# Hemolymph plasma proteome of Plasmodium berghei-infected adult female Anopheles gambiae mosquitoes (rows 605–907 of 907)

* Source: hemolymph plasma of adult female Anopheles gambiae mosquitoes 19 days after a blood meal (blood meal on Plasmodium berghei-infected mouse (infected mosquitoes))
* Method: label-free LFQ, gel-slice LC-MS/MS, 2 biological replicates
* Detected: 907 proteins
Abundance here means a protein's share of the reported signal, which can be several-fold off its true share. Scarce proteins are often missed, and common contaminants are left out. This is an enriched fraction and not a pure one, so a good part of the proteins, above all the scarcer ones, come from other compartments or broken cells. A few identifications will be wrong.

Aminomethyltransferase (AGAP001124) [transcript=AGAP001124-RA]: 85 ppm; unspecified product (AGAP007860) [transcript=AGAP007860-RA]: 85 ppm; mitochondrial translation elongation factor TU (AGAP006996) [transcript=AGAP006996-RA]: 85 ppm; protein disulfide isomerase family A, member 3 (AGAP007393) [transcript=AGAP007393-RC]: 85 ppm; mannose-1-phosphate guanylyltransferase (AGAP011723) [transcript=AGAP011723-RA]: 84 ppm; isocitrate dehydrogenase (NAD+) (AGAP007786) [transcript=AGAP007786-RA]: 84 ppm; lupus La protein (AGAP008952) [transcript=AGAP008952-RA]: 83 ppm; protein transport protein SEC23 (AGAP001759) [transcript=AGAP001759-RA]: 83 ppm; acetyl-CoA synthetase (AGAP006569) [transcript=AGAP006569-RA]: 83 ppm; Arrestin kurtz-like (AGAP011360) [transcript=AGAP011360-RA]: 83 ppm; 3-methylcrotonyl-CoA carboxylase alpha subunit (AGAP010228) [transcript=AGAP010228-RA]: 83 ppm.
Glutamine synthetase (AGAP002355) [transcript=AGAP002355-RB]: 83 ppm; takeout 1 (AGAP004263) [transcript=AGAP004263-RA]: 83 ppm; Translationally-controlled tumor protein homolog (AGAP002667) [transcript=AGAP002667-RA]: 82 ppm; unspecified product (AGAP005110) [transcript=AGAP005110-RA]: 82 ppm; neprilysin, neutral endopeptidase 4 (AGAP003106) [transcript=AGAP003106-RA]: 81 ppm; heterogeneous nuclear ribonucleoprotein 27C (AGAP001930) [transcript=AGAP001930-RA]: 81 ppm; 60S ribosomal protein L31 (AGAP011896) [transcript=AGAP011896-RA]: 81 ppm; GDPmannose 4,6-dehydratase (AGAP006783) [transcript=AGAP006783-RA]: 81 ppm; unspecified product (AGAP003515) [transcript=AGAP003515-RA]: 80 ppm; thioester-containing protein 3 (AGAP010816) [transcript=AGAP010816-RA]: 80 ppm; acetyl-CoA C-acetyltransferase (AGAP011329) [transcript=AGAP011329-RA]: 80 ppm.
CTP synthase (AGAP009624) [transcript=AGAP009624-RA]: 80 ppm; peptide alpha-N-acetyltransferase (AGAP002284) [transcript=AGAP002284-RA]: 80 ppm; Angiopoietin-like 1 (AGAP000806) [transcript=AGAP000806-RA]: 79 ppm; Thioredox_DsbH domain-containing protein (AGAP008252) [transcript=AGAP008252-RA]: 79 ppm; P37NB protein (AGAP001127) [transcript=AGAP001127-RA]: 78 ppm; unspecified product (AGAP006901) [transcript=AGAP006901-RB]: 78 ppm; aspartate aminotransferase, mitochondrial (AGAP009685) [transcript=AGAP009685-RA]: 78 ppm; 26S proteasome 26S non-ATPase subunit N7 (AGAP002061) [transcript=AGAP002061-RA]: 78 ppm; unspecified product (AGAP029903) [transcript=AGAP029903-RA]: 77 ppm; facilitated trehalose transporter Tret1 (AGAP005563) [transcript=AGAP005563-RB]: 77 ppm; ATP-binding cassette transporter (ABC transporter) family F member 2 (AGAP012249) [transcript=AGAP012249-RA]: 77 ppm, detected in 1 of 2.
Eukaryotic translation initiation factor 3 subunit I (AGAP006607) [transcript=AGAP006607-RA]: 77 ppm; vacuolar protein sorting 35 (AGAP007683) [transcript=AGAP007683-RA]: 76 ppm; Peptidase S1 domain-containing protein (AGAP003686) [transcript=AGAP003686-RA]: 76 ppm; 60S ribosomal protein L12 (AGAP010065) [transcript=AGAP010065-RA]: 76 ppm; Spondin-1 (AGAP012307) [transcript=AGAP012307-RA]: 76 ppm; unspecified product (AGAP029574) [transcript=AGAP029574-RA]: 76 ppm; Alpha-mannosidase (AGAP008582) [transcript=AGAP008582-RA]: 76 ppm; glyoxylate/hydroxypyruvate reductase (AGAP013478) [transcript=AGAP013478-RA]: 76 ppm; histidyl-tRNA synthetase (AGAP000735) [transcript=AGAP000735-RA]: 76 ppm; mannosyl-oligosaccharide alpha-1,2-mannosidase (AGAP000558) [transcript=AGAP000558-RA]: 76 ppm; 60S ribosomal protein L28 (AGAP005427) [transcript=AGAP005427.R479]: 76 ppm.
Muscular protein 20 (AGAP012304) [transcript=AGAP012304-RA]: 75 ppm; laminin subunit alpha (AGAP004993) [transcript=AGAP004993-RA]: 75 ppm; hydroxypyruvate isomerase (AGAP003099) [transcript=AGAP003099-RA]: 74 ppm; alpha-N-acetylglucosaminidase (AGAP011750) [transcript=AGAP011750-RA]: 74 ppm; Tryptophan 2,3-dioxygenase (AGAP002721) [transcript=AGAP002721-RA]: 74 ppm; carboxylesterase beta esterase (AGAP005372) [transcript=AGAP005372-RA]: 74 ppm; translational activator GCN1 (AGAP001700) [transcript=AGAP001700-RA]: 74 ppm; aldose 1-epimerase (AGAP004376) [transcript=AGAP004376-RA]: 73 ppm; UBX domain-containing protein 1 (AGAP005122) [transcript=AGAP005122-RA]: 73 ppm; CLIP-domain serine protease (AGAP009844) [transcript=AGAP009844-RA]: 73 ppm; unspecified product (AGAP011685) [transcript=AGAP011685-RA]: 73 ppm.
calpain, invertebrate (AGAP012068) [transcript=AGAP012068-RB]: 73 ppm; uridine monophosphate synthetase (AGAP004175) [transcript=AGAP004175-RA]: 72 ppm; unspecified product (AGAP007779) [transcript=AGAP007779-RA]: 72 ppm; programmed cell death 6-interacting protein (AGAP005531) [transcript=AGAP005531-RA]: 72 ppm; kinesin family member 5 (AGAP000561) [transcript=AGAP000561-RA]: 72 ppm; phosphatidylinositol transfer protein, beta (AGAP001957) [transcript=AGAP001957-RB]: 72 ppm; unspecified product (AGAP029827) [transcript=AGAP029827-RA]: 71 ppm; 26S proteasome regulatory subunit T4 (AGAP001407) [transcript=AGAP001407-RA]: 70 ppm; unspecified product (AGAP006088) [transcript=AGAP006088-RA]: 69 ppm; CHK domain-containing protein (AGAP028024) [transcript=AGAP028024-RA]: 69 ppm; spectrin alpha (AGAP006686) [transcript=AGAP006686-RA]: 69 ppm.
5-nucleotidase (AGAP010681) [transcript=AGAP010681-RA]: 69 ppm; unspecified product (AGAP009672) [transcript=AGAP009672-RA]: 68 ppm, detected in 1 of 2; succinyl-CoA synthetase beta subunit (AGAP004352) [transcript=AGAP004352-RB]: 68 ppm; propionyl-CoA synthetase (AGAP001473) [transcript=AGAP001473-RA]: 68 ppm; 26S proteasome alpha 4 subunit (AGAP005423) [transcript=AGAP005423-RA]: 67 ppm; ATP-binding cassette transporter (ABC transporter) family E member 1 (AGAP002182) [transcript=AGAP002182-RA]: 67 ppm; trehalose 6-phosphate phosphatase (AGAP008225) [transcript=AGAP008225-RA]: 67 ppm; guanine nucleotide binding protein (G protein), beta polypeptide 1-like (AGAP011814) [transcript=AGAP011814-RA]: 67 ppm; Methionyl-tRNA synthetase (AGAP007891) [transcript=AGAP007891-RA]: 67 ppm; alanine-glyoxylate aminotransferase (AGAP003490) [transcript=AGAP003490-RA]: 66 ppm; unspecified product (AGAP029185) [transcript=AGAP029185-RA]: 66 ppm.
glyoxylate/hydroxypyruvate reductase (AGAP009610) [transcript=AGAP009610.R806]: 66 ppm; 3-hydroxyisobutyrate dehydrogenase (AGAP005581) [transcript=AGAP005581-RA]: 66 ppm; UBR-type domain-containing protein (AGAP001157) [transcript=AGAP001157-RA]: 66 ppm; Protein phosphatase methylesterase 1 (AGAP008336) [transcript=AGAP008336-RA]: 66 ppm; complement component 1 Q subcomponent-binding protein, mitochondrial (AGAP003987) [transcript=AGAP003987-RA]: 65 ppm; Leucine-rich repeat-containing protein 47 (AGAP011472) [transcript=AGAP011472-RA]: 65 ppm; CLIP-domain serine protease (AGAP003689) [transcript=AGAP003689-RA]: 65 ppm; inositol-1,4,5-trisphosphate 5-phosphatase (AGAP011644) [transcript=AGAP011644-RA]: 65 ppm; exportin-2 (AGAP010711) [transcript=AGAP010711-RA]: 64 ppm; neutral ceramidase (AGAP000973) [transcript=AGAP000973.R700]: 64 ppm; 2-oxoglutarate dehydrogenase E1 component DHKTD1 (AGAP000551) [transcript=AGAP000551-RA]: 63 ppm.
unspecified product (AGAP004940) [transcript=AGAP004940-RA]: 63 ppm; thioester-containing protein 2 (AGAP008366) [transcript=AGAP008366-RA]: 63 ppm; unspecified product (AGAP013221) [transcript=AGAP013221-RA]: 63 ppm; phenylalanine-4-hydroxylase (AGAP005712) [transcript=AGAP005712-RC]: 62 ppm; DNA damage-binding protein 1 (AGAP002472) [transcript=AGAP002472-RA]: 62 ppm; unspecified product (AGAP004812) [transcript=AGAP004812-RA]: 62 ppm; phenylalanyl-tRNA synthetase alpha chain (AGAP002653) [transcript=AGAP002653-RA]: 61 ppm; unspecified product (AGAP028138) [transcript=AGAP028138-RA]: 61 ppm; phosphopantetheine adenylyltransferase / dephospho-CoA kinase (AGAP005460) [transcript=AGAP005460-RA]: 61 ppm; L-xylulose reductase (AGAP008502) [transcript=AGAP008502-RA]: 60 ppm; glutathione S-transferase unclassified 1 (AGAP000947) [transcript=AGAP000947-RA]: 60 ppm.
coronin homolog (AGAP005891) [transcript=AGAP005891-RB]: 60 ppm; Arginase (AGAP008783) [transcript=AGAP008783-RA]: 59 ppm; proline synthetase co-transcribed homolog (AGAP001621) [transcript=AGAP001621-RB]: 59 ppm; S-formylglutathione hydrolase (AGAP002627) [transcript=AGAP002627-RA]: 58 ppm; unspecified product (AGAP003164) [transcript=AGAP003164-RA]: 58 ppm; argonaute 2 (AGAP029751) [transcript=AGAP029751-RA]: 58 ppm; unspecified product (AGAP008439) [transcript=AGAP008439-RA]: 57 ppm, detected in 1 of 2; Capping protein (actin filament) muscle Z-line, alpha 1 (AGAP006141) [transcript=AGAP006141-RB]: 57 ppm; Eukaryotic translation initiation factor 3 subunit E (AGAP006944) [transcript=AGAP006944-RA]: 56 ppm; unspecified product (AGAP003514) [transcript=AGAP003514-RA]: 56 ppm; succinate dehydrogenase (ubiquinone) flavoprotein subunit (AGAP010429) [transcript=AGAP010429-RA]: 55 ppm.
phosphopantothenate-cysteine ligase (AGAP004311) [transcript=AGAP004311-RA]: 55 ppm; arylformamidase (AGAP009433) [transcript=AGAP009433-RA]: 55 ppm; L-iditol 2-dehydrogenase (AGAP003583) [transcript=AGAP003583-RA]: 55 ppm, detected in 1 of 2; cysteinyl-tRNA synthetase (AGAP012283) [transcript=AGAP012283-RA]: 54 ppm; FK506-binding protein 4/5 (AGAP009347) [transcript=AGAP009347-RB]: 54 ppm; alpha-crystallin B chain (AGAP005548) [transcript=AGAP005548-RA]: 53 ppm; 26S proteasome 26S non-ATPase subunit N13 (AGAP004758) [transcript=AGAP004758-RB]: 53 ppm; cytoplasmic dynein 1 light intermediate chain 2 (AGAP000723) [transcript=AGAP000723-RA]: 53 ppm; unspecified product (AGAP007400) [transcript=AGAP007400.R245]: 53 ppm; mitogen-activated protein kinase (AGAP012148) [transcript=AGAP012148-RA]: 52 ppm; unspecified product (AGAP010719) [transcript=AGAP010719-RA]: 52 ppm.
unspecified product (AGAP011478) [transcript=AGAP011478-RA]: 52 ppm; unspecified product (AGAP029117) [transcript=AGAP029117-RA]: 51 ppm; cellular retinaldehyde-binding protein (AGAP009380) [transcript=AGAP009380-RA]: 51 ppm; histone acetyltransferase type B subunit 2 (AGAP003228) [transcript=AGAP003228-RA]: 51 ppm, detected in 1 of 2; acetyl-CoA C-acetyltransferase (AGAP001318) [transcript=AGAP001318-RA]: 51 ppm; scavenger mRNA-decapping enzyme DcpS (AGAP010712) [transcript=AGAP010712-RA]: 51 ppm; AP-2 complex subunit alpha (AGAP009538) [transcript=AGAP009538-RA]: 51 ppm; phosphotriesterase-related protein (AGAP011061) [transcript=AGAP011061-RA]: 50 ppm; alpha esterase (AGAP006227) [transcript=AGAP006227-RA]: 50 ppm; Uridine kinase (AGAP005209) [transcript=AGAP005209-RA]: 50 ppm; serine protease inhibitor (serpin) 17 (AGAP001376) [transcript=AGAP001376-RA]: 50 ppm.
protein lingerer (AGAP004817) [transcript=AGAP004817-RB]: 50 ppm; 5-methylthioadenosine phosphorylase (AGAP005129) [transcript=AGAP005129-RA]: 50 ppm; Muscular protein 20 (AGAP001313) [transcript=AGAP001313-RA]: 50 ppm; unspecified product (AGAP012801) [transcript=AGAP012801-RA]: 49 ppm; unspecified product (AGAP009145) [transcript=AGAP009145-RA]: 49 ppm; 3-hydroxyisobutyryl-CoA hydrolase, mitochondrial (AGAP004097) [transcript=AGAP004097-RA]: 48 ppm; porphobilinogen synthase (AGAP010935) [transcript=AGAP010935-RA]: 48 ppm; P/Homo B domain-containing protein (AGAP002915) [transcript=AGAP002915-RA]: 48 ppm; prostaglandin reductase 1, gene (AGAP000287) [transcript=AGAP000287-RA]: 48 ppm; Sorting nexin-2 (AGAP009255) [transcript=AGAP009255-RA]: 48 ppm; Fascin (AGAP012991) [transcript=AGAP012991.R688]: 48 ppm.
SNX5 protein (AGAP004487) [transcript=AGAP004487-RA]: 47 ppm; coatomer protein complex, subunit alpha (xenin) (AGAP010251) [transcript=AGAP010251-RA]: 47 ppm; sulfotransferase (Sult) (AGAP009551) [transcript=AGAP009551.R416]: 47 ppm; Pyrroline-5-carboxylate reductase (AGAP005009) [transcript=AGAP005009-RA]: 47 ppm; actin related protein 2/3 complex, subunit 4 (AGAP001306) [transcript=AGAP001306-RA]: 47 ppm; unspecified product (AGAP029916) [transcript=AGAP029916-RA]: 47 ppm; unspecified product (AGAP002408) [transcript=AGAP002408-RA]: 46 ppm; AIF-like mitochondrial oxidoreductase (Nfrl) (AGAP003904) [transcript=AGAP003904-RA]: 46 ppm; Juvenile hormone-inducible protein (AGAP008704) [transcript=AGAP008704-RA]: 46 ppm; proteasome activator subunit 4 (AGAP002597) [transcript=AGAP002597-RA]: 45 ppm; unspecified product (AGAP029292) [transcript=AGAP029292-RA]: 45 ppm, detected in 1 of 2.
HTH La-type RNA-binding domain-containing protein (AGAP005291) [transcript=AGAP005291-RA]: 45 ppm; autophagy related gene (AGAP005102) [transcript=AGAP005102-RA]: 45 ppm; Glyco_hydro_65m domain-containing protein (AGAP008547) [transcript=AGAP008547-RA]: 44 ppm; ubiquitin conjugation factor E4 A (AGAP001681) [transcript=AGAP001681-RA]: 44 ppm; GDP-L-fucose synthase (AGAP008092) [transcript=AGAP008092-RA]: 44 ppm; vacuolar protein sorting 13 (AGAP005082) [transcript=AGAP005082-RA]: 44 ppm; Leucine carboxyl methyltransferase 1 protein (AGAP008768) [transcript=AGAP008768-RA]: 44 ppm; actin-related protein 2/3 complex subunit 2 (AGAP009154) [transcript=AGAP009154-RA]: 43 ppm; Chitinase (AGAP009049) [transcript=AGAP009049-RA]: 43 ppm; 2-oxoisovalerate dehydrogenase E1 component, beta subunit (AGAP007531) [transcript=AGAP007531-RA]: 43 ppm; unspecified product (AGAP003758) [transcript=AGAP003758-RA]: 43 ppm.
unspecified product (AGAP001719) [transcript=AGAP001719-RA]: 42 ppm; serine protease inhibitor (serpin) 1 (AGAP006909) [transcript=AGAP006909-RA]: 42 ppm; phenylalanyl-tRNA synthetase beta chain (AGAP003517) [transcript=AGAP003517-RB]: 42 ppm; unspecified product (AGAP009841) [transcript=AGAP009841-RA]: 42 ppm, detected in 1 of 2; V-type H+-transporting ATPase subunit C (AGAP005845) [transcript=AGAP005845-RA]: 42 ppm; unspecified product (AGAP013338) [transcript=AGAP013338-RA]: 41 ppm; Tox-SGS domain-containing protein (AGAP029826) [transcript=AGAP029826-RA]: 41 ppm, detected in 1 of 2; unspecified product (AGAP001942) [transcript=AGAP001942-RA]: 41 ppm; stress-induced-phosphoprotein 1 (AGAP010188) [transcript=AGAP010188-RA]: 41 ppm; 60S ribosomal protein L23 (AGAP010252) [transcript=AGAP010252-RA]: 40 ppm; unspecified product (AGAP006226) [transcript=AGAP006226-RA]: 40 ppm, detected in 1 of 2.
20S proteasome subunit beta 4 (AGAP008837) [transcript=AGAP008837-RA]: 40 ppm; autophagy related gene (AGAP005910) [transcript=AGAP005910-RB]: 40 ppm; myo-inositol-1(or 4)-monophosphatase (AGAP010463) [transcript=AGAP010463-RA]: 40 ppm; hydroxyacylglutathione hydrolase (AGAP000416) [transcript=AGAP000416-RC]: 39 ppm; unspecified product (AGAP007784) [transcript=AGAP007784-RA]: 39 ppm; Muscular protein 20 (AGAP000749) [transcript=AGAP000749-RA]: 39 ppm; 40S ribosomal protein S5 (AGAP008329) [transcript=AGAP008329-RC]: 39 ppm; AP-2 complex subunit mu-1 (AGAP007131) [transcript=AGAP007131-RA]: 39 ppm; unspecified product (AGAP001943) [transcript=AGAP001943-RA]: 39 ppm; aminopeptidase N (AGAP000885) [transcript=AGAP000885-RA]: 39 ppm; Presequence protease, mitochondrial (AGAP006616) [transcript=AGAP006616-RA]: 38 ppm, detected in 1 of 2.
dipeptidase E (AGAP000513) [transcript=AGAP000513-RB]: 38 ppm; ARP2 actin-related protein 2 homolog (AGAP000985) [transcript=AGAP000985-RA]: 38 ppm; autophagy related gene (AGAP011582) [transcript=AGAP011582-RA]: 38 ppm, detected in 1 of 2; V-type H+-transporting ATPase subunit E (AGAP002401) [transcript=AGAP002401-RA]: 37 ppm; 20S proteasome subunit beta 5 (AGAP010718) [transcript=AGAP010718-RA]: 37 ppm; serine protease inhibitor (serpin) 12 (AGAP001375) [transcript=AGAP001375.R87]: 37 ppm; vinculin (AGAP007532) [transcript=AGAP007532-RA]: 37 ppm; unspecified product (AGAP013117) [transcript=AGAP013117-RA]: 37 ppm; mannosyl-glycoprotein endo-beta-N-acetylglucosaminidase (AGAP000249) [transcript=AGAP000249-RA]: 37 ppm; hydroxybutyrate dehydrogenase (AGAP002521) [transcript=AGAP002521-RB]: 37 ppm; 26S proteasome alpha 3 subunit (AGAP004960) [transcript=AGAP004960-RA]: 37 ppm.
threonine dehydratase (AGAP003571) [transcript=AGAP003571-RC]: 37 ppm; adenine phosphoribosyltransferase (AGAP005723) [transcript=AGAP005723-RA]: 36 ppm; ankyrin repeat and MYND domain-containing protein 2 (AGAP004933) [transcript=AGAP004933-RA]: 36 ppm; Protein MEMO1 (AGAP010011) [transcript=AGAP010011-RA]: 36 ppm, detected in 1 of 2; thioredoxin peroxidase 1 (AGAP000396) [transcript=AGAP000396-RA]: 36 ppm; unspecified product (AGAP003233) [transcript=AGAP003233-RA]: 35 ppm, detected in 1 of 2; sensory appendage protein 3 (AGAP008054) [transcript=AGAP008054-RD]: 35 ppm; geranylgeranyl transferase type-2 subunit beta (AGAP013277) [transcript=AGAP013277-RA]: 35 ppm; D7 long form salivary protein (AGAP028120) [transcript=AGAP028120-RA]: 34 ppm, detected in 1 of 2; lysosomal alpha-mannosidase (AGAP008584) [transcript=AGAP008584-RA]: 34 ppm; 3,2-trans-enoyl-CoA isomerase mitochondrial (AGAP010130) [transcript=AGAP010130-RB]: 33 ppm.
unspecified product (AGAP012732) [transcript=AGAP012732-RA]: 33 ppm; threonine aldolase (AGAP003688) [transcript=AGAP003688-RA]: 33 ppm; protein transport protein SEC31 (AGAP011551) [transcript=AGAP011551-RA]: 32 ppm, detected in 1 of 2; deoxyribose-phosphate aldolase (AGAP009161) [transcript=AGAP009161-RA]: 32 ppm; unspecified product (AGAP001315) [transcript=AGAP001315-RE]: 31 ppm; 3-glucan binding protein (AGAP006761) [transcript=AGAP006761-RA]: 30 ppm; Phosphatase 1 regulatory subunit 7 (AGAP009839) [transcript=AGAP009839-RA]: 30 ppm; Sortilin-related receptor (AGAP028617) [transcript=AGAP028617-RA]: 30 ppm; enoyl-CoA hydratase (AGAP011833) [transcript=AGAP011833-RA]: 29 ppm, detected in 1 of 2; neural cell adhesion molecule (AGAP002802) [transcript=AGAP002802-RB]: 29 ppm, detected in 1 of 2; Insulin-like growth factor 2 mRNA-binding protein 2 (AGAP012103) [transcript=AGAP012103-RB]: 29 ppm, detected in 1 of 2.
xanthine dehydrogenase (AGAP013758) [transcript=AGAP013758-RA]: 29 ppm, detected in 1 of 2; unspecified product (AGAP028164) [transcript=AGAP028164-RA]: 29 ppm, detected in 1 of 2; voltage-dependent anion-selective channel protein 2 (AGAP009833) [transcript=AGAP009833-RA]: 28 ppm, detected in 1 of 2; tryptophanyl-tRNA synthetase (AGAP003315) [transcript=AGAP003315-RA]: 27 ppm; phosphoacetylglucosamine mutase (AGAP007215) [transcript=AGAP007215-RA]: 27 ppm, detected in 1 of 2; programmed cell death protein 4 (AGAP000378) [transcript=AGAP000378-RA]: 26 ppm, detected in 1 of 2; unspecified product (AGAP006452) [transcript=AGAP006452-RB]: 26 ppm, detected in 1 of 2; unspecified product (AGAP004528) [transcript=AGAP004528-RA]: 26 ppm; unspecified product (AGAP009210) [transcript=AGAP009210-RC]: 26 ppm, detected in 1 of 2; tRNA nucleotidyltransferase (CCA-adding enzyme) (AGAP002600) [transcript=AGAP002600-RA]: 26 ppm; eukaryotic translation initiation factor 2A (AGAP002525) [transcript=AGAP002525-RA]: 25 ppm, detected in 1 of 2.
actin-related protein 2/3 complex subunit 1A (AGAP008908) [transcript=AGAP008908-RA]: 25 ppm, detected in 1 of 2; Class A Scavenger Receptor (SRCR domain) with Serine Protease domain. (AGAP001979) [transcript=AGAP001979-RA]: 25 ppm, detected in 1 of 2; Lethal giant larvae (AGAP004483) [transcript=AGAP004483-RA]: 24 ppm, detected in 1 of 2; unspecified product (AGAP011503) [transcript=AGAP011503-RA]: 24 ppm, detected in 1 of 2; Thiomorpholine-carboxylate dehydrogenase (AGAP011137) [transcript=AGAP011137-RA]: 24 ppm; 26S proteasome 26S non-ATPase subunit N8 (AGAP012135) [transcript=AGAP012135-RA]: 23 ppm; glutathione S-transferase epsilon class 3 (AGAP009197) [transcript=AGAP009197-RA]: 23 ppm, detected in 1 of 2; Aminopeptidase (AGAP000129) [transcript=AGAP000129-RA]: 23 ppm; CLIP-domain serine protease (AGAP002422) [transcript=AGAP002422-RA]: 23 ppm, detected in 1 of 2; Sulfotransfer_1 domain-containing protein (AGAP009809) [transcript=AGAP009809-RA]: 22 ppm, detected in 1 of 2; malate/L-lactate dehydrogenase (AGAP006576) [transcript=AGAP006576-RC]: 22 ppm.
Adaptin ear-binding coat-associated protein 1 (AGAP000322) [transcript=AGAP000322-RA]: 21 ppm, detected in 1 of 2; translation initiation factor 5B (AGAP004824) [transcript=AGAP004824-RA]: 21 ppm, detected in 1 of 2; odorant-binding protein 38 (AGAP029660) [transcript=AGAP029660-RA]: 21 ppm, detected in 1 of 2; V-type H+-transporting ATPase subunit D (AGAP010298) [transcript=AGAP010298-RA]: 20 ppm, detected in 1 of 2; DBH-like monooxygenase protein 1 (AGAP011613) [transcript=AGAP011613-RA]: 20 ppm, detected in 1 of 2; ADP,ATP carrier protein 2 (AGAP002358) [transcript=AGAP002358-RC]: 20 ppm, detected in 1 of 2; spectrin beta (AGAP004440) [transcript=AGAP004440-RA]: 20 ppm, detected in 1 of 2; unspecified product (AGAP012537) [transcript=AGAP012537-RA]: 20 ppm, detected in 1 of 2; Coatomer subunit gamma (AGAP009291) [transcript=AGAP009291-RA]: 20 ppm, detected in 1 of 2; Adaptor-related protein complex 2, beta 1 subunit (AGAP001267) [transcript=AGAP001267-RA]: 19 ppm, detected in 1 of 2; unspecified product (AGAP002736) [transcript=AGAP002736-RA]: 19 ppm, detected in 1 of 2.
platelet-activating factor acetylhydrolase IB subunit alpha (AGAP011849) [transcript=AGAP011849-RA]: 19 ppm, detected in 1 of 2; 26S proteasome alpha 6 subunit (AGAP010253) [transcript=AGAP010253-RA]: 19 ppm, detected in 1 of 2; sentrin-specific protease 8 (AGAP011316) [transcript=AGAP011316-RA]: 19 ppm; MIF4G domain-containing protein (AGAP028093) [transcript=AGAP028093-RA]: 19 ppm, detected in 1 of 2; methylenetetrahydrofolate reductase (NADPH) (AGAP007479) [transcript=AGAP007479-RA]: 18 ppm; myosin VI (AGAP000776) [transcript=AGAP000776-RA]: 18 ppm, detected in 1 of 2; ATP-dependent RNA helicase DDX5/DBP2 (AGAP012045) [transcript=AGAP012045-RA]: 18 ppm, detected in 1 of 2; E3 SUMO-protein ligase RanBP2 (AGAP002982) [transcript=AGAP002982-RA]: 18 ppm, detected in 1 of 2; exportin-1 (AGAP009929) [transcript=AGAP009929-RB]: 18 ppm, detected in 1 of 2; neutral ceramidase (AGAP003730) [transcript=AGAP003730-RA]: 18 ppm, detected in 1 of 2; sulfotransferase (AGAP029784) [transcript=AGAP029784-RA]: 18 ppm, detected in 1 of 2.
methionyl aminopeptidase (AGAP003700) [transcript=AGAP003700-RA]: 17 ppm; Lipid storage droplets surface-binding protein 2 (AGAP000167) [transcript=AGAP000167-RA]: 17 ppm, detected in 1 of 2; heterogeneous nuclear ribonucleoprotein A1/A3 (AGAP002374) [transcript=AGAP002374-RA]: 17 ppm, detected in 1 of 2; unspecified product (AGAP010766) [transcript=AGAP010766-RA]: 17 ppm, detected in 1 of 2; Protein yellow (AGAP004549) [transcript=AGAP004549-RC]: 17 ppm, detected in 1 of 2; 26S proteasome alpha 7 subunit (AGAP001973) [transcript=AGAP001973-RA]: 17 ppm, detected in 1 of 2; Methylthioribose-1-phosphate isomerase (AGAP001589) [transcript=AGAP001589-RA]: 16 ppm, detected in 1 of 2; Adenosylhomocysteinase (AGAP000792) [transcript=AGAP000792-RA]: 16 ppm, detected in 1 of 2; importin 9 (AGAP011156) [transcript=AGAP011156-RA]: 16 ppm, detected in 1 of 2; ubiquitin-like 1-activating enzyme E1 A (AGAP004459) [transcript=AGAP004459-RB]: 16 ppm, detected in 1 of 2; amyloid beta precursor protein binding protein 1 (AGAP005544) [transcript=AGAP005544-RA]: 15 ppm, detected in 1 of 2.
serologically defined colon cancer antigen 1 (AGAP002680) [transcript=AGAP002680-RA]: 15 ppm, detected in 1 of 2; glucose-6-phosphate 1-epimerase (AGAP009039) [transcript=AGAP009039-RA]: 15 ppm, detected in 1 of 2; cytosolic Fe-S cluster assembly factor AGAP009023 (AGAP009023) [transcript=AGAP009023-RA]: 15 ppm, detected in 1 of 2; Enolase-phosphatase E1 (AGAP003331) [transcript=AGAP003331-RB]: 15 ppm, detected in 1 of 2; autophagy related gene (AGAP008637) [transcript=AGAP008637-RA]: 15 ppm, detected in 1 of 2; C-terminal-binding protein (AGAP003893) [transcript=AGAP003893-RE]: 15 ppm, detected in 1 of 2; phosphoribosyl pyrophosphate synthetase-associated protein 2 (AGAP000954) [transcript=AGAP000954-RD]: 15 ppm, detected in 1 of 2; ubiquitin-like modifier-activating enzyme 5 (AGAP009012) [transcript=AGAP009012-RA]: 14 ppm, detected in 1 of 2; unspecified product (AGAP000659) [transcript=AGAP000659.R358]: 14 ppm, detected in 1 of 2; unspecified product (AGAP000321) [transcript=AGAP000321-RB]: 14 ppm, detected in 1 of 2; Profilin protein (AGAP009861) [transcript=AGAP009861-RA]: 14 ppm, detected in 1 of 2.
unspecified product (AGAP003766) [transcript=AGAP003766-RA]: 14 ppm, detected in 1 of 2; importin subunit beta-1 (AGAP009921) [transcript=AGAP009921-RB]: 14 ppm, detected in 1 of 2; Pacifastin-related peptide (AGAP011319) [transcript=AGAP011319-RA]: 13 ppm, detected in 1 of 2; oxysterol-binding protein 1 (AGAP010893) [transcript=AGAP010893-RA]: 13 ppm, detected in 1 of 2; nascent polypeptide-associated complex subunit alpha (AGAP006766) [transcript=AGAP006766-RA]: 13 ppm, detected in 1 of 2; stearoyl-CoA desaturase (delta-9 desaturase) (AGAP001713) [transcript=AGAP001713-RD]: 12 ppm, detected in 1 of 2; laminin, beta 1 (AGAP001381) [transcript=AGAP001381-RA]: 12 ppm, detected in 1 of 2; ATP-dependent RNA helicase DDX1 (AGAP004765) [transcript=AGAP004765-RA]: 12 ppm, detected in 1 of 2; unspecified product (AGAP028133) [transcript=AGAP028133-RA]: 12 ppm, detected in 1 of 2; 6-phosphogluconolactonase (AGAP010866) [transcript=AGAP010866-RA]: 11 ppm, detected in 1 of 2; Cat eye syndrome chromosome region, candidate 1a (AGAP006907) [transcript=AGAP006907-RA]: 11 ppm, detected in 1 of 2.
sulfotransferase (AGAP029783) [transcript=AGAP029783-RA]: 9 ppm, detected in 1 of 2; unspecified product (AGAP004349) [transcript=AGAP004349-RA]: 8.7 ppm, detected in 1 of 2; sulfotransferase (AGAP012647) [transcript=AGAP012647-RA]: 8.5 ppm, detected in 1 of 2; prostaglandin reductase 1 (AGAP000414) [transcript=AGAP000414-RA]: 8.3 ppm, detected in 1 of 2; alpha-L-fucosidase (AGAP007285) [transcript=AGAP007285-RA]: 8.1 ppm, detected in 1 of 2; NHLRC2 protein (AGAP010610) [transcript=AGAP010610-RA]: 6.8 ppm, detected in 1 of 2.